**Proteome of FACS-sorted inhibitory forebrain neurons from juvenile mouse cortex, hippocampus and striatum (1 to 209 of 3765)**

Inhibitory (GABAergic) neurons were labelled by tdTomato expressed under Slc32a1-Cre, which marks cells carrying the vesicular GABA transporter. These neurons were dissociated from the cortex, hippocampus and striatum of 2–3 week old mice, enriched on a density gradient, and sorted as live, nucleated tdTomato-bright cells. The material combines wild-type neurons with neurons lacking Atg5, a core autophagy gene whose deletion blocks autophagosome formation.

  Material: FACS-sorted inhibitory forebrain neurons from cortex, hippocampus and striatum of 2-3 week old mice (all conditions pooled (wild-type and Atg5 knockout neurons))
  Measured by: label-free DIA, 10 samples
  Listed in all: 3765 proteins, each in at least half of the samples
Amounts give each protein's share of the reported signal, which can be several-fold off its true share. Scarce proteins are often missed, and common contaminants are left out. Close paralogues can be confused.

rank	gene	protein id	description	amount (%)	detected in
1	H1-2/H1-3	P15864	Histone H1.2	19	10/10
2	H4c1	P62806	Histone H4	12	10/10
3	H1-5	P43276	Histone H1.5	4.6	10/10
4	Actb/Actg1	P60710	Actin, cytoplasmic 1	1.9	10/10
5	Tubb4b/Tubb5/Tubb2a/…	P68372	Tubulin beta-4B chain	1.1	10/10
6	Hnrnpa2b1	O88569	Heterogeneous nuclear ribonucleoproteins A2/B1	1.1	10/10
7	Ubb/Ubc/Rps27a/…	P0CG49	Polyubiquitin-B	1	10/10
8	H2bc7/H2bc14/H2bc3/…	P10853	Histone H2B type 1-F/J/L	0.9	10/10
9	Actbl2	Q8BFZ3	Beta-actin-like protein 2	0.89	10/10
10	Tuba1a/Tuba1c	P68369	Tubulin alpha-1A chain	0.8	10/10
11	Ckb	Q04447	Creatine kinase B-type	0.61	10/10
12	Stmn1	P54227	Stathmin	0.6	10/10
13	Hspa8	P63017	Heat shock cognate 71 kDa protein	0.57	10/10
14	Gapdh	P16858	Glyceraldehyde-3-phosphate dehydrogenase	0.54	10/10
15	Hsp90ab1	P11499	Heat shock protein HSP 90-beta	0.53	10/10
16	Tubb5	P99024	Tubulin beta-5 chain	0.52	10/10
17	H2az1/H2az2	P0C0S6	Histone H2A.Z	0.52	10/10
18	Hnrnpu	Q8VEK3	Heterogeneous nuclear ribonucleoprotein U	0.47	10/10
19	Hnrnpd	Q60668	Heterogeneous nuclear ribonucleoprotein D0	0.47	10/10
20	Fus	P56959	RNA-binding protein FUS	0.45	10/10
21	Dpysl2	O08553	Dihydropyrimidinase-related protein 2	0.42	10/10
22	Hnrnpab	Q99020	Heterogeneous nuclear ribonucleoprotein A/B	0.42	10/10
23	Calr	P14211	Calreticulin	0.35	10/10
24	Eef1a1	P10126	Elongation factor 1-alpha 1	0.32	10/10
25	Atp5f1a	Q03265	ATP synthase F(1) complex subunit alpha, mitochondrial	0.31	10/10
26	Lmnb1	P14733	Lamin-B1	0.31	10/10
27	Macroh2a1	Q9QZQ8	Core histone macro-H2A.1	0.3	10/10
28	Srsf1	Q6PDM2	Serine/arginine-rich splicing factor 1	0.3	10/10
29	Srsf3	P84104	Serine/arginine-rich splicing factor 3	0.29	10/10
30	Hnrnpk	P61979	Heterogeneous nuclear ribonucleoprotein K	0.28	10/10
31	Ywhae	P62259	14-3-3 protein epsilon	0.28	10/10
32	Hsp90b1	P08113	Endoplasmin	0.27	10/10
33	Rps25	P62852	Small ribosomal subunit protein eS25	0.27	10/10
34	Mdh1	P14152	Malate dehydrogenase, cytoplasmic	0.26	10/10
35	Hspa2/Hspa8	P17156	Heat shock-related 70 kDa protein 2	0.26	10/10
36	Sfpq	Q8VIJ6	Splicing factor, proline- and glutamine-rich	0.25	10/10
37	Hp1bp3	Q3TEA8	Heterochromatin protein 1-binding protein 3	0.25	10/10
38	Hnrnpa3	Q8BG05	Heterogeneous nuclear ribonucleoprotein A3	0.25	10/10
39	Hsp90aa1	P07901	Heat shock protein HSP 90-alpha	0.25	10/10
40	Hmgb3	O54879	High mobility group protein B3	0.23	10/10
41	Tmpo	Q61029	Lamina-associated polypeptide 2, isoforms beta/delta/epsilon/gamma	0.22	10/10
42	Dpysl3	Q62188	Dihydropyrimidinase-related protein 3	0.21	10/10
43	Pfn2	Q9JJV2	Profilin-2	0.21	10/10
44	Psip1	Q99JF8	PC4 and SFRS1-interacting protein	0.21	10/10
45	Matr3	Q8K310	Matrin-3	0.21	10/10
46	Hnrnpc	Q9Z204	Heterogeneous nuclear ribonucleoproteins C1/C2	0.2	10/10
47	H1-0	P10922	Histone H1.0	0.2	10/10
48	Pdia3	P27773	Protein disulfide-isomerase A3	0.2	10/10
49	Atp5f1b	P56480	ATP synthase F(1) complex catalytic subunit beta, mitochondrial	0.19	10/10
50	H1-1	P43275	Histone H1.1	0.19	10/10
51	Ywhag	P61982	14-3-3 protein gamma	0.18	10/10
52	Gnb1/Gnb2	P62874	Guanine nucleotide-binding protein G(I)/G(S)/G(T) subunit beta-1	0.18	10/10
53	Rpl26	P61255	Large ribosomal subunit protein uL24	0.18	10/10
54	Marcks	P26645	Myristoylated alanine-rich C-kinase substrate	0.18	10/10
55	Rpl27a	P14115	Large ribosomal subunit protein uL15	0.18	10/10
56	Ppia	P17742	Peptidyl-prolyl cis-trans isomerase A	0.17	10/10
57	Hnrnpa1	P49312	Heterogeneous nuclear ribonucleoprotein A1	0.17	10/10
58	Prdx2	Q61171	Peroxiredoxin-2	0.17	10/10
59	Rps14	P62264	Small ribosomal subunit protein uS11	0.16	10/10
60	Map2	P20357	Microtubule-associated protein 2	0.16	10/10
61	Rpl12	P35979	Large ribosomal subunit protein uL11	0.16	10/10
62	Rpl13a	P19253	Large ribosomal subunit protein uL13	0.16	10/10
63	Ncl	P09405	Nucleolin	0.15	10/10
64	Basp1	Q91XV3	Brain acid soluble protein 1	0.15	10/10
65	Rpl23	P62830	Large ribosomal subunit protein uL14	0.15	10/10
66	Ddx5	Q61656	Probable ATP-dependent RNA helicase DDX5	0.15	10/10
67	Rpl11	Q9CXW4	Large ribosomal subunit protein uL5	0.15	10/10
68	Rps6	P62754	Small ribosomal subunit protein eS6	0.15	10/10
69	Gnao1	P18872	Guanine nucleotide-binding protein G(o) subunit alpha	0.14	10/10
70	Hnrnpm	Q9D0E1	Heterogeneous nuclear ribonucleoprotein M	0.14	10/10
71	Ywhaz	P63101	14-3-3 protein zeta/delta	0.14	10/10
72	Nme1/Nme2	P15532	Nucleoside diphosphate kinase A	0.14	10/10
73	Hmgb2	P30681	High mobility group protein B2	0.14	10/10
74	Hmgb1	P63158	High mobility group protein B1	0.14	10/10
75	Rpl7a	P12970	Large ribosomal subunit protein eL8	0.13	10/10
76	Ywhaq	P68254	14-3-3 protein theta	0.13	10/10
77	Fscn1	Q61553	Fascin	0.13	10/10
78	Rcc2	Q8BK67	Protein RCC2	0.13	10/10
79	Rpl22	P67984	Large ribosomal subunit protein eL22	0.13	10/10
80	Pfn1	P62962	Profilin-1	0.13	10/10
81	Aco2	Q99KI0	Aconitate hydratase, mitochondrial	0.13	10/10
82	Pgk1	P09411	Phosphoglycerate kinase 1	0.12	10/10
83	Trim28	Q62318	Transcription intermediary factor 1-beta	0.12	10/10
84	Srsf7	Q8BL97	Serine/arginine-rich splicing factor 7	0.12	10/10
85	Rpsa	P14206	Small ribosomal subunit protein uS2	0.12	10/10
86	Mbp	P04370	Myelin basic protein	0.12	10/10
87	Ewsr1	Q61545	RNA-binding protein EWS	0.12	10/10
88	Syncrip	Q7TMK9	Heterogeneous nuclear ribonucleoprotein Q	0.12	10/10
89	Sarnp	Q9D1J3	SAP domain-containing ribonucleoprotein	0.12	10/10
90	Dhx9	O70133	ATP-dependent RNA helicase A	0.12	10/10
91	Elavl1	P70372	ELAV-like protein 1	0.11	10/10
92	U2af1	Q9D883	Splicing factor U2AF 35 kDa subunit	0.11	10/10
93	Pcbp2	Q61990	Poly(rC)-binding protein 2	0.11	10/10
94	Khdrbs1	Q60749	KH domain-containing, RNA-binding, signal transduction-associated protein 1	0.11	10/10
95	Ran	P62827	GTP-binding nuclear protein Ran	0.11	10/10
96	Map1b	P14873	Microtubule-associated protein 1B	0.11	10/10
97	Fabp7	P51880	Fatty acid-binding protein, brain	0.11	10/10
98	Dpysl5	Q9EQF6	Dihydropyrimidinase-related protein 5	0.11	10/10
99	Hspa5	P20029	Endoplasmic reticulum chaperone BiP	0.11	10/10
100	Tkt	P40142	Transketolase	0.11	10/10
101	Psme1	P97371	Proteasome activator complex subunit 1	0.11	10/10
102	Hdgf	P51859	Hepatoma-derived growth factor	0.11	10/10
103	Rtn4	Q99P72	Reticulon-4	0.11	10/10
104	Rpl13	P47963	Large ribosomal subunit protein eL13	0.1	10/10
105	Eno1	P17182	Alpha-enolase	0.1	10/10
106	Dhx15	O35286	ATP-dependent RNA helicase DHX15	0.1	10/10
107	Snrpd3	P62320	Small nuclear ribonucleoprotein Sm D3	0.1	10/10
108	Atp5mf	P56135	ATP synthase F(0) complex subunit f, mitochondrial	0.1	10/10
109	Vdac1	Q60932	Non-selective voltage-gated ion channel VDAC1	0.1	10/10
110	Taldo1	Q93092	Transaldolase	0.1	10/10
111	Rpl17	Q9CPR4	Large ribosomal subunit protein uL22	0.099	10/10
112	Hnrnpdl	Q9Z130	Heterogeneous nuclear ribonucleoprotein D-like	0.098	10/10
113	Prdx1	P35700	Peroxiredoxin-1	0.098	10/10
114	Cnp	P16330	2',3'-cyclic-nucleotide 3'-phosphodiesterase	0.097	10/10
115	Slc25a4	P48962	ADP/ATP translocase 1	0.096	10/10
116	Vcp	Q01853	Transitional endoplasmic reticulum ATPase	0.095	10/10
117	Rps9	Q6ZWN5	Small ribosomal subunit protein uS4	0.094	10/10
118	Vdac2	Q60930	Non-selective voltage-gated ion channel VDAC2	0.093	10/10
119	Cs	Q9CZU6	Citrate synthase, mitochondrial	0.093	10/10
120	Mdh2	P08249	Malate dehydrogenase, mitochondrial	0.092	10/10
121	Arhgdia	Q99PT1	Rho GDP-dissociation inhibitor 1	0.092	10/10
122	Eef1g	Q9D8N0	Elongation factor 1-gamma	0.091	10/10
123	Aldoa	P05064	Fructose-bisphosphate aldolase A	0.091	10/10
124	Rpl6	P47911	Large ribosomal subunit protein eL6	0.09	10/10
125	Rps8	P62242	Small ribosomal subunit protein eS8	0.089	10/10
126	Eif4a1	P60843	Eukaryotic initiation factor 4A-I	0.089	10/10
127	Wdr1	O88342	WD repeat-containing protein 1	0.088	10/10
128	Hspe1	Q64433	10 kDa heat shock protein, mitochondrial	0.087	10/10
129	Arpc4	P59999	Actin-related protein 2/3 complex subunit 4	0.085	10/10
130	Rps4x	P62702	Small ribosomal subunit protein eS4	0.085	10/10
131	Pkm	P52480	Pyruvate kinase PKM	0.084	10/10
132	Nono	Q99K48	Non-POU domain-containing octamer-binding protein	0.084	10/10
133	Rpl38	Q9JJI8	Large ribosomal subunit protein eL38	0.084	10/10
134	Rps3	P62908	Small ribosomal subunit protein uS3	0.083	10/10
135	Cox6c	Q9CPQ1	Cytochrome c oxidase subunit 6C	0.083	10/10
136	Eif4a2/Eif4a1	P10630	Eukaryotic initiation factor 4A-II	0.082	10/10
137	Slc25a3	Q8VEM8	Solute carrier family 25 member 3	0.082	10/10
138	Rps13	P62301	Small ribosomal subunit protein uS15	0.081	10/10
139	Tecr	Q9CY27	Very-long-chain enoyl-CoA reductase	0.081	10/10
140	Hspa9	P38647	Stress-70 protein, mitochondrial	0.08	10/10
141	Uchl1	Q9R0P9	Ubiquitin carboxyl-terminal hydrolase isozyme L1	0.08	10/10
142	Rpl27	P61358	Large ribosomal subunit protein eL27	0.08	10/10
143	Rab7a	P51150	Ras-related protein Rab-7a	0.08	10/10
144	Rbmxl1	Q91VM5	RNA binding motif protein, X-linked-like-1	0.079	10/10
145	Rps16	P14131	Small ribosomal subunit protein uS9	0.079	10/10
146	Rpl10a	P53026	Large ribosomal subunit protein uL1	0.078	10/10
147	Cfl1	P18760	Cofilin-1	0.077	10/10
148	Fubp1	Q91WJ8	Far upstream element-binding protein 1	0.077	10/10
149	Pabpc1	P29341	Polyadenylate-binding protein 1	0.077	10/10
150	Slc25a5	P51881	ADP/ATP translocase 2	0.076	10/10
151	Rpl23a	P62751	Large ribosomal subunit protein uL23	0.075	10/10
152	Tuba4a	P68368	Tubulin alpha-4A chain	0.075	10/10
153	Hdac1/Hdac2	O09106	Histone deacetylase 1	0.075	10/10
154	Rpl7	P14148	Large ribosomal subunit protein uL30	0.074	10/10
155	U2af2	P26369	Splicing factor U2AF 65 kDa subunit	0.074	10/10
156	Eef2	P58252	Elongation factor 2	0.074	10/10
157	Cct3	P80318	T-complex protein 1 subunit gamma	0.073	10/10
158	Ppib	P24369	Peptidyl-prolyl cis-trans isomerase B	0.073	10/10
159	Snrnp70	Q62376	U1 small nuclear ribonucleoprotein 70 kDa	0.073	10/10
160	Ldha	P06151	L-lactate dehydrogenase A chain	0.072	10/10
161	Eef1d	P57776	Elongation factor 1-delta	0.072	10/10
162	Dek	Q7TNV0	Protein DEK	0.072	10/10
163	Psma1	Q9R1P4	Proteasome subunit alpha type-1	0.071	10/10
164	Ube2v2	Q9D2M8	Ubiquitin-conjugating enzyme E2 variant 2	0.071	10/10
165	Macroh2a2	Q8CCK0	Core histone macro-H2A.2	0.071	10/10
166	Ywhab	Q9CQV8	14-3-3 protein beta/alpha	0.071	10/10
167	Rps3a	P97351	Small ribosomal subunit protein eS1	0.07	10/10
168	Npm1	Q61937	Nucleophosmin	0.07	10/10
169	Ldhb	P16125	L-lactate dehydrogenase B chain	0.069	10/10
170	Rps18	P62270	Small ribosomal subunit protein uS13	0.069	10/10
171	Txn	P10639	Thioredoxin	0.068	10/10
172	Ilf3	Q9Z1X4	Interleukin enhancer-binding factor 3	0.068	10/10
173	Rpl8	P62918	Large ribosomal subunit protein uL2	0.068	10/10
174	Psma7	Q9Z2U0	Proteasome subunit alpha type-7	0.067	10/10
175	Tubb3	Q9ERD7	Tubulin beta-3 chain	0.067	10/10
176	Ddx39a/Ddx39b	Q8VDW0	ATP-dependent RNA helicase DDX39A	0.067	10/10
177	Idh1	O88844	Isocitrate dehydrogenase [NADP] cytoplasmic	0.067	10/10
178	Acin1	Q9JIX8	Apoptotic chromatin condensation inducer in the nucleus	0.067	10/10
179	Rab11b	P46638	Ras-related protein Rab-11B	0.066	10/10
180	Cox4i1	P19783	Cytochrome c oxidase subunit 4 isoform 1, mitochondrial	0.066	10/10
181	Dcx	O88809	Neuronal migration protein doublecortin	0.065	10/10
182	Rap1b	Q99JI6	Ras-related protein Rap-1b	0.065	10/10
183	Apex1	P28352	DNA repair nuclease/redox regulator APEX1	0.065	10/10
184	H3-5/H3c1/H3c2/…	P02301	Histone H3.3C	0.065	10/10
185	Cox5b	P19536	Cytochrome c oxidase subunit 5B, mitochondrial	0.064	9/10
186	Magoh/Magohb	P61327	Protein mago nashi homolog	0.064	10/10
187	Glud1	P26443	Glutamate dehydrogenase 1, mitochondrial	0.064	10/10
188	Ube2n	P61089	Ubiquitin-conjugating enzyme E2 N	0.063	10/10
189	Pa2g4	P50580	Proliferation-associated protein 2G4	0.063	10/10
190	Hnrnpl	Q8R081	Heterogeneous nuclear ribonucleoprotein L	0.062	10/10
191	Fabp5	Q05816	Fatty acid-binding protein 5	0.062	10/10
192	Myef2	Q8C854	Myelin expression factor 2	0.062	10/10
193	Rps19	Q9CZX8	Small ribosomal subunit protein eS19	0.062	10/10
194	Hdgfl3	Q9JMG7	Hepatoma-derived growth factor-related protein 3	0.062	10/10
195	Psmc4	P54775	26S proteasome regulatory subunit 6B	0.062	10/10
196	Eif4a3	Q91VC3	Eukaryotic initiation factor 4A-III	0.061	10/10
197	Cltc	Q68FD5	Clathrin heavy chain 1	0.061	10/10
198	Phgdh	Q61753	D-3-phosphoglycerate dehydrogenase	0.061	10/10
199	Atp2a2	O55143	Sarcoplasmic/endoplasmic reticulum calcium ATPase 2	0.061	10/10
200	Ctsd	P18242	Cathepsin D	0.061	10/10
201	Crmp1	P97427	Dihydropyrimidinase-related protein 1	0.061	10/10
202	Cotl1	Q9CQI6	Coactosin-like protein	0.061	10/10
203	Got2	P05202	Aspartate aminotransferase, mitochondrial	0.061	10/10
204	Sod1	P08228	Superoxide dismutase [Cu-Zn]	0.06	10/10
205	Ddost	O54734	Dolichyl-diphosphooligosaccharide--protein glycosyltransferase 48 kDa subunit	0.06	10/10
206	Tpi1	P17751	Triosephosphate isomerase	0.06	10/10
207	Rplp2	P99027	Large ribosomal subunit protein P2	0.06	10/10
208	Cct8	P42932	T-complex protein 1 subunit theta	0.059	10/10
209	Kpnb1	P70168	Importin subunit beta-1	0.059	10/10

Histones (H1.2 and H4 above all) and hnRNP splicing factors rank at the top, alongside actin and tubulin. This nuclear weighting is expected when dissociation strips neurites and leaves mostly cell bodies. Stathmin and the collapsin response mediator proteins Dpysl2 and Dpysl3 are prominent, in keeping with neurons that are still maturing at this age.